## Lipids of whole mouse lung one day after influenza A (H3N2) infection versus uninfected lung, negative-mode lipidomics

Wild-type C57BL/6 mice were infected through the nose with the laboratory influenza A strain X31 (H3N2), and whole lungs were harvested one day later alongside lungs from uninfected mice. Lipids were extracted and quantified against internal standards by reversed-phase LC-MS in negative ion mode.

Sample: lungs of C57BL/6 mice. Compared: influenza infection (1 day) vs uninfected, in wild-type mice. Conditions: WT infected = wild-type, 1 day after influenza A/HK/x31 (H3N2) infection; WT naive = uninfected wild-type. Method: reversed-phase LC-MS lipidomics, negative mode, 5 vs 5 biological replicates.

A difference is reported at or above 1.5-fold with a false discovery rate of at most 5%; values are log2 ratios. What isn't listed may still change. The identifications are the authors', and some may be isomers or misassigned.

Of 528 compounds tested, 1 was higher and none lower in “WT infected” than in “WT naive”.

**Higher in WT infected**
- LPE 22:3; +0.6

At this early time point lysophosphatidylethanolamine 22:3 rose clearly with infection.